## BT_1895 – DUF4430 domain-containing protein, Bacteroides thetaiotaomicron

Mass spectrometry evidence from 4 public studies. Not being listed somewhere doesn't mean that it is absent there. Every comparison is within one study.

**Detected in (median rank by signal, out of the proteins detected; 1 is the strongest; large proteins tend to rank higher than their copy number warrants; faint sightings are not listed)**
cultured cells; rank 590 of 2000 (2 studies, 450 to 730)

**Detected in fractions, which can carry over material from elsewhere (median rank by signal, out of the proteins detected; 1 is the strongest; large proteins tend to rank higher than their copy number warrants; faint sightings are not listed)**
cultured cells, outer membrane vesicles; rank 12 of 760 (1 study)
cultured cells, membranes; rank 32 of 3200 (1 study)

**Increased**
BT1221 (G6PDH) deletion vs wild type, in whole cells of Bacteroides thetaiotaomicron VPI-5482: 1.6-fold (n=6)
rokA deletion in ppGpp0 background vs ppGpp0 alone, in whole cells of Bacteroides thetaiotaomicron VPI-5482: 1.7-fold (n=6)

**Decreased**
mucin vs glucose as sole carbon source, in Bacteroides thetaiotaomicron VPI-5482 cultures in minimal medium: 5.2-fold (n=3)